**PSMC3 (Proteasome 26S subunit, ATPase 3), Ovis aries [A0AC11BSH5]**

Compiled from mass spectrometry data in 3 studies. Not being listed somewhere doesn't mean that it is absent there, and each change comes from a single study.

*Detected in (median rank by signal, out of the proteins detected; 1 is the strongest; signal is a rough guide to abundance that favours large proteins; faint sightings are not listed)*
* lymphatic muscle cells [rank 300 of 770 (1 study)]
* liver [rank 850 of 4800 (1 study)]
* sperm [rank 390 of 580 (1 study)]